Title: Staphylococcus aureus SAOUHSC_01257 SDR family NAD(P)-dependent oxidoreductase [Q2FZ14]

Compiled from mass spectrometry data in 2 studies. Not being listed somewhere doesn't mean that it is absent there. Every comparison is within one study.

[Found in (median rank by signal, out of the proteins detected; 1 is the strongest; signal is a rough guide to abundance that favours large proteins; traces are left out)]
- cultured cells	#840 of 1400 (1 study)

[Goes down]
- monensin-resistant mutant 1 vs susceptible parent strain, in Staphylococcus aureus USA300 JE2 strains grown in Mueller-Hinton broth: 1.7-fold (n=2)
- monensin-resistant mutant 2 vs susceptible parent strain, in Staphylococcus aureus USA300 JE2 strains grown in Mueller-Hinton broth: 1.7-fold (n=2)